== Rhpn1 Rhophilin-1 in Mus musculus [Q61085] ==

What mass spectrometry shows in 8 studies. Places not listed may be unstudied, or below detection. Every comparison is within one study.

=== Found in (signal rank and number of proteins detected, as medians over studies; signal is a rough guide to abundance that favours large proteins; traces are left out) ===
  podocytes	#81 of 3500 (1 study)
  glomeruli	#250 of 9700 (1 study)
  kidney glomerulus	#460 of 8800 (1 study)
  glomerulus	#450 of 5100 (4 studies, 400 to 520)
  mesangial cells	#2100 of 3500 (1 study)
  retina	#3900 of 6700 (2 studies, 3700 to 4100)

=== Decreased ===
  isolated glomeruli of mice; anti-THSD7A IgG vs control IgG, in wild-type mice: 1.8-fold (n=7)

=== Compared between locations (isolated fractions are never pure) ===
  Mus musculus nuclear extract; kidney vs liver, ZT4: quantified only in Kidney ZT4 (n=3)
  Mus musculus nuclear extract; kidney vs liver, ZT10: quantified only in Kidney ZT10 (n=3)
  Mus musculus; podocytes vs endothelial cells: 950-fold higher (n=5)